EIF3C, Eukaryotic translation initiation factor 3 subunit C in Chlorocebus sabaeus

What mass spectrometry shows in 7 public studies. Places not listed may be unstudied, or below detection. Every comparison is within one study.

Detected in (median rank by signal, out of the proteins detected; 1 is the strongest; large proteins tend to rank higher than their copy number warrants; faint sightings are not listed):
Vero E6 cells | rank 240 of 5100 (2 studies, 52 to 420)
COS-7 cells | rank 380 of 7900 (1 study)
Vero E6 cells (Chlorocebus sabaeus with Severe acute respiratory syndrome coronavirus 2) | rank 380 of 2900 (6 studies, 25 to 500)